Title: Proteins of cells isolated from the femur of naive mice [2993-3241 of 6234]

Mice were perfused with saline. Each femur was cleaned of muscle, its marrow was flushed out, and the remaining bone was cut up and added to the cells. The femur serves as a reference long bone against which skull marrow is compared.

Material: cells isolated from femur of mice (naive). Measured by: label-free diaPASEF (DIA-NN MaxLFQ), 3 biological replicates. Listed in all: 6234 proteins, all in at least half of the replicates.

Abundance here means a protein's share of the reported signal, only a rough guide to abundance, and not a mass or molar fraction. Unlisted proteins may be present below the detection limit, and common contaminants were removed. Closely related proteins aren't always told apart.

rank	gene	protein	amount (ppm)
2993	Faf2	FAS-associated factor 2	40
2994	Dock11	Dedicator of cytokinesis protein 11	40
2995	Marcksl1	MARCKS-related protein	40
2996	Hbb-y	Hemoglobin subunit epsilon-Y2	40
2997	Gapvd1	GTPase-activating protein and VPS9 domain-containing protein 1	40
2998	Heatr3	HEAT repeat-containing protein 3	40
2999	Mctp2	Multiple C2 and transmembrane domain-containing protein 2	40
3000	Endog	Endonuclease G, mitochondrial	40
3001	Celf1	CUGBP Elav-like family member 1	40
3002	Scrn2	Secernin-2	40
3003	Arl11	ADP-ribosylation factor-like protein 11	40
3004	Clasp2	CLIP-associating protein 2	40
3005	Stk24	Serine/threonine-protein kinase 24	40
3006	Nelfb	Negative elongation factor B	40
3007	Srgap2	SLIT-ROBO Rho GTPase-activating protein 2	40
3008	Pdlim2	PDZ and LIM domain protein 2	40
3009	Tent4b	Terminal nucleotidyltransferase 4B	40
3010	Thyn1	Thymocyte nuclear protein 1	40
3011	Tipin	TIMELESS-interacting protein	40
3012	Srprb	Signal recognition particle receptor subunit beta	40
3013	Ano6	Anoctamin-6	40
3014	Ppp4r1	Serine/threonine-protein phosphatase 4 regulatory subunit 1	40
3015	Ranbp10	Ran-binding protein 10	40
3016	Ssu72	RNA polymerase II subunit A C-terminal domain phosphatase SSU72	40
3017	Ptges3l	Putative protein PTGES3L	40
3018	Hnrnpll	Heterogeneous nuclear ribonucleoprotein L-like	40
3019	Cavin1	Caveolae-associated protein 1	40
3020	Itsn1	Intersectin-1	40
3021	Pde12	2',5'-phosphodiesterase 12	40
3022	Gbf1	Golgi-specific brefeldin A-resistance guanine nucleotide exchange factor 1	40
3023	Taf10	Transcription initiation factor TFIID subunit 10	40
3024	Clu	Clusterin	40
3025	Rhot1	Mitochondrial Rho GTPase 1	40
3026	Eif4g3	Eukaryotic translation initiation factor 4 gamma 3	39
3027	Snx32	Sorting nexin-32	39
3028	Stxbp5	Syntaxin-binding protein 5	39
3029	Preb	Guanine nucleotide-exchange factor SEC12	39
3030	Akap8	A-kinase anchor protein 8	39
3031	Usp47	Ubiquitin carboxyl-terminal hydrolase 47	39
3032	Slc25a13	Electrogenic aspartate/glutamate antiporter SLC25A13, mitochondrial	39
3033	Rela	Transcription factor p65	39
3034	Crip2	Cysteine-rich protein 2	39
3035	Surf1	Surfeit locus protein 1	39
3036	Morc3	MORC family CW-type zinc finger protein 3	39
3037	Met	Hepatocyte growth factor receptor	39
3038	Metap1	Methionine aminopeptidase 1	39
3039	Sec23ip	SEC23-interacting protein	39
3040	Ss18	Protein SSXT	39
3041	Exoc1	Exocyst complex component 1	39
3042	Fam136a	Protein FAM136A	39
3043	Mafg	Transcription factor MafG	39
3044	Tma16	Translation machinery-associated protein 16	39
3045	Pgrmc2	Membrane-associated progesterone receptor component 2	39
3046	Kiaa0513	Uncharacterized protein KIAA0513	39
3047	Golga5	Golgin subfamily A member 5	39
3048	Bloc1s5	Biogenesis of lysosome-related organelles complex 1 subunit 5	39
3049	Bcas2	Pre-mRNA-splicing factor SPF27	39
3050	Ncaph2	Condensin-2 complex subunit H2	39
3051	Tbc1d15	TBC1 domain family member 15	39
3052	Ufsp2	Ufm1-specific protease 2	39
3053	Rnf123	E3 ubiquitin-protein ligase RNF123	39
3054	Arhgap32	Rho GTPase-activating protein 32	39
3055	Gpalpp1	GPALPP motifs-containing protein 1	39
3056	Tubb1	Tubulin beta-1 chain	39
3057	Acsl6	Long-chain-fatty-acid--CoA ligase 6	39
3058	Pnpla8	Calcium-independent phospholipase A2-gamma	39
3059	Ifitm3	Interferon-induced transmembrane protein 3	39
3060	Sec24c	Sec24-related gene family, member C (S. cerevisiae)	39
3061	Rab5a	Ras-related protein Rab-5A	39
3062	Arhgef10	Rho guanine nucleotide exchange factor 10	39
3063	Septin6	Septin-6	39
3064	Kif16b	Kinesin-like protein KIF16B	39
3065	Agl	4-alpha-glucanotransferase	39
3066	Wdr33	pre-mRNA 3' end processing protein WDR33	39
3067	Kif2c	Kinesin-like protein KIF2C	39
3068	Adprs	ADP-ribosylhydrolase ARH3	39
3069	Nck1	SH2/SH3 adapter protein Nck1	39
3070	Dlgap4	Disks large-associated protein 4	39
3071	Ctps1	CTP synthase 1	39
3072	Myl2	Myosin regulatory light chain 2, ventricular/cardiac muscle isoform	39
3073	Znf148	Zinc finger protein 148	39
3074	Stag1	Cohesin subunit SA-1	39
3075	Cwc22	Pre-mRNA-splicing factor CWC22 homolog	39
3076	Anxa8	Annexin A8	39
3077	Ercc6l	DNA excision repair protein ERCC-6-like	39
3078	Postn	Periostin	39
3079	Bod1l	Biorientation of chromosomes in cell division protein 1-like 1	39
3080	Cops8	COP9 signalosome complex subunit 8	39
3081	Cpsf2	Cleavage and polyadenylation specificity factor subunit 2	39
3082	Pex19	Peroxisomal biogenesis factor 19	39
3083	Iah1	Isoamyl acetate-hydrolyzing esterase 1 homolog	39
3084	Mgll	Monoglyceride lipase	39
3085	Eif2a	Eukaryotic translation initiation factor 2A	39
3086	Slpi	Antileukoproteinase	38
3087	Sh3tc1	SH3 domain and tetratricopeptide repeats 1	38
3088	Rtf2	Replication termination factor 2	38
3089	Niban2	Protein Niban 2	38
3090	Med10	Mediator of RNA polymerase II transcription subunit 10	38
3091	Nfyb	Nuclear transcription factor Y subunit beta	38
3092	Dst	Dystonin	38
3093	Unc13d	Protein unc-13 homolog D	38
3094	Vti1a	Vesicle transport through interaction with t-SNAREs homolog 1A	38
3095	Pdcl	Phosducin-like protein	38
3096	Siglec12	Sialic acid-binding Ig-like lectin 12	38
3097	Slc27a4	Long-chain fatty acid transport protein 4	38
3098	Tor1b	Torsin-1B	38
3099	Hmgn2	Non-histone chromosomal protein HMG-17	38
3100	Cd84	SLAM family member 5	38
3101	Surf4	Surfeit locus protein 4	38
3102	Clec2d	C-type lectin domain family 2 member D	38
3103	Ctdspl2	CTD small phosphatase-like protein 2	38
3104	Phip	PH-interacting protein	38
3105	Zwint	Outer kinetochore KNL1 complex subunit ZWINT	38
3106	Mrpl57	Large ribosomal subunit protein mL63	38
3107	Tm9sf3	Transmembrane 9 superfamily member 3	38
3108	Rab27b	Ras-related protein Rab-27B	38
3109	Gnpda1	Glucosamine-6-phosphate deaminase 1	38
3110	Cdk4	Cyclin-dependent kinase 4	38
3111	Ndufa9	NADH dehydrogenase [ubiquinone] 1 alpha subcomplex subunit 9, mitochondrial	38
3112	Orc6	Origin recognition complex subunit 6	38
3113	Med8	Mediator of RNA polymerase II transcription subunit 8	38
3114	Mapkapk2	MAP kinase-activated protein kinase 2	38
3115	Rasa3	Ras GTPase-activating protein 3	38
3116	Cul1	Cullin-1	38
3117	Srp72	Signal recognition particle subunit SRP72	38
3118	Timeless	Protein timeless homolog	38
3119	Pithd1	PITH domain-containing protein 1	38
3120	Ncoa7	Nuclear receptor coactivator 7	38
3121	Tesl1	Testin	38
3122	Ecpas	Proteasome adapter and scaffold protein ECM29	38
3123	Pitpnb	Phosphatidylinositol transfer protein beta isoform	38
3124	Mrps16	Small ribosomal subunit protein bS16m	38
3125	Zfr	Zinc finger RNA-binding protein	38
3126	Cd180	CD180 antigen	38
3127	Sfswap	Splicing factor, suppressor of white-apricot homolog	38
3128	Ankrd17	Ankyrin repeat domain-containing protein 17	38
3129	Fnbp4	Formin-binding protein 4	38
3130	Gnal	Guanine nucleotide-binding protein G(olf) subunit alpha	38
3131	Abca13	ATP-binding cassette sub-family A member 13	38
3132	Scaf8	SR-related and CTD-associated factor 8	38
3133	Ctnnd1	Catenin delta-1	38
3134	Igf2r	Cation-independent mannose-6-phosphate receptor	38
3135	Akr1b8	Aldose reductase-related protein 2	38
3136	Naa10	N-alpha-acetyltransferase 10	38
3137	Psd4	PH and SEC7 domain-containing protein 4	38
3138	Ndufb7	NADH dehydrogenase [ubiquinone] 1 beta subcomplex subunit 7	38
3139	Tbcc	Tubulin-specific chaperone C	37
3140	Septin5	Septin-5	37
3141	Esyt2	Extended synaptotagmin-2	37
3142	Acaca	Acetyl-CoA carboxylase 1	37
3143	Ssna1	Microtubule nucleation factor SSNA1	37
3144	Rae1	mRNA export factor	37
3145	Cwf19l1	CWF19-like protein 1	37
3146	Pole3	DNA polymerase epsilon subunit 3	37
3147	Nop53	Ribosome biogenesis protein NOP53	37
3148	Cdkn2d	Cyclin-dependent kinase 4 inhibitor D	37
3149	Acot13	Acyl-coenzyme A thioesterase 13	37
3150	Ap3d1	AP-3 complex subunit delta-1	37
3151	Ints6	Integrator complex subunit 6	37
3152	Eef2k	Eukaryotic elongation factor 2 kinase	37
3153	Arid1b	AT-rich interactive domain-containing protein 1B	37
3154	Mtmr3	Phosphatidylinositol-3,5-bisphosphate 3-phosphatase MTMR3	37
3155	Hdhd2	Haloacid dehalogenase-like hydrolase domain-containing protein 2	37
3156	Aimp2	Aminoacyl tRNA synthase complex-interacting multifunctional protein 2	37
3157	Opa3	Optic atrophy 3 protein homolog	37
3158	Ube2g2	Ubiquitin-conjugating enzyme E2 G2	37
3159	Mnat1	CDK-activating kinase assembly factor MAT1	37
3160	Rtf1	RNA polymerase-associated protein RTF1 homolog	37
3161	Foxk1	Forkhead box protein K1	37
3162	Prkag1	5'-AMP-activated protein kinase subunit gamma-1	37
3163	Chchd4	Mitochondrial intermembrane space import and assembly protein 40	37
3164	Slc25a37	Mitoferrin-1	37
3165	Ctsk	Cathepsin K	37
3166	Rsad2	S-adenosylmethionine-dependent nucleotide dehydratase RSAD2	37
3167	Wnt6	Protein Wnt-6	37
3168	Rflnb	Refilin-B	37
3169	Ythdf1	YTH domain-containing family protein 1	37
3170	Zfp790	Zfp790 protein	37
3171	Cirbp	Cold-inducible RNA-binding protein	37
3172	Aatf	Protein AATF	37
3173	Dffa	DNA fragmentation factor subunit alpha	37
3174	Fhl3	Four and a half LIM domains protein 3	37
3175	Dlgap5	Disks large-associated protein 5	37
3176	Atg16l1	Autophagy-related protein 16-1	37
3177	Serpinb9	Leukocyte elastase inhibitor	37
3178	Ddx50	ATP-dependent RNA helicase DDX50	37
3179	Sympk	Symplekin	37
3180	Pfkm	ATP-dependent 6-phosphofructokinase, muscle type	37
3181	Kcnab2	Voltage-gated potassium channel subunit beta-2	37
3182	Homer2	Homer protein homolog 2	37
3183	Rpa3	Replication protein A 14 kDa subunit	37
3184	Akr1c13	Aldo-keto reductase family 1 member C13	37
3185	Cand2	Cullin-associated NEDD8-dissociated protein 2	37
3186	Cnot4	CCR4-NOT transcription complex subunit 4	37
3187	F2	Prothrombin	37
3188	Sez6l	Seizure 6-like protein	37
3189	Tm9sf4	Transmembrane 9 superfamily member 4	36
3190	Usp24	Ubiquitin carboxyl-terminal hydrolase 24	36
3191	Uba6	Ubiquitin-like modifier-activating enzyme 6	36
3192	Rgs14	Regulator of G-protein signaling 14	36
3193	Sephs2	Selenide, water dikinase 2	36
3194	Fcho1	F-BAR domain only protein 1	36
3195	Itih5	Inter-alpha-trypsin inhibitor heavy chain H5	36
3196	Synj1	Synaptojanin-1	36
3197	Hars2	Histidine--tRNA ligase, mitochondrial	36
3198	Commd9	COMM domain-containing protein 9	36
3199	Runx1	Runt-related transcription factor 1	36
3200	Hsd17b12	Very-long-chain 3-oxoacyl-CoA reductase	36
3201	Sec23a	Protein transport protein Sec23A	36
3202	Cux1	Homeobox protein cut-like 1	36
3203	Aspscr1	Tether containing UBX domain for GLUT4	36
3204	Bud13	BUD13 homolog	36
3205	Pag1	Phosphoprotein associated with glycosphingolipid-enriched microdomains 1	36
3206	Nup88	Nuclear pore complex protein Nup88	36
3207	Wdr43	WD repeat-containing protein 43	36
3208	Cpt1a	Carnitine O-palmitoyltransferase 1, liver isoform	36
3209	Cep135	Centrosomal protein of 135 kDa	36
3210	Ube2r2	Ubiquitin-conjugating enzyme E2 R2	36
3211	Asrgl1	Isoaspartyl peptidase/L-asparaginase	36
3212	Klc1	Kinesin light chain 1	36
3213	Numb	Protein numb homolog	36
3214	Nusap1	Nucleolar and spindle-associated protein 1	36
3215	Myoz1	Myozenin-1	36
3216	Exosc4	Exosome complex component RRP41	36
3217	Dpp7	Dipeptidyl peptidase 2	36
3218	Naa50	N-alpha-acetyltransferase 50	36
3219	Dab2ip	Disabled homolog 2-interacting protein	36
3220	Trim24	Transcription intermediary factor 1-alpha	36
3221	Cp	Ceruloplasmin	36
3222	Pals2	Protein PALS2	36
3223	Rnf113a2	Ring finger protein 113A2	36
3224	Edem3	ER degradation-enhancing alpha-mannosidase-like protein 3	36
3225	Vps35l	VPS35 endosomal protein-sorting factor-like	36
3226	Mrpl41	Large ribosomal subunit protein mL41	36
3227	Emc8	ER membrane protein complex subunit 8	36
3228	Jchain	Immunoglobulin J chain	36
3229	Atp13a1	Endoplasmic reticulum transmembrane helix translocase	36
3230	Scrib	Protein scribble homolog	36
3231	Sec63	Translocation protein SEC63 homolog	36
3232	Cfb	Complement factor B	36
3233	Stk38	Serine/threonine-protein kinase 38	36
3234	Cops3	COP9 signalosome complex subunit 3	36
3235	Hddc2	5'-deoxynucleotidase HDDC2	36
3236	Ccdc90b	Coiled-coil domain-containing protein 90B, mitochondrial	36
3237	Myd88	Myeloid differentiation primary response protein MyD88	36
3238	Gstm3	Glutathione S-transferase Mu 3	36
3239	Xrcc5	X-ray repair cross-complementing protein 5	36
3240	Sacm1l	Phosphatidylinositol-3-phosphatase SAC1	36
3241	Pwp1	Periodic tryptophan protein 1 homolog	36